**PER1, 1-Cys peroxiredoxin PER1, Triticum aestivum [Q6W8Q2]**

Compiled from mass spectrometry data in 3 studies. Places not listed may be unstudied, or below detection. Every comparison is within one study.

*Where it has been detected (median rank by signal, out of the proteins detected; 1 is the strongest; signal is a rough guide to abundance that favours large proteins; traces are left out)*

• wheat flour: no. 280 of 1900 (1 study)
• root: no. 1200 of 6100 (1 study)
• sourdough (microbial community with Triticum aestivum): no. 1100 of 2500 (1 study)

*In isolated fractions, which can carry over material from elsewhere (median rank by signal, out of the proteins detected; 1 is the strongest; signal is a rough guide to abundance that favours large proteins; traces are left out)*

• grain flour, salt-soluble albumin and globulin extract: no. 41 of 180 (1 study)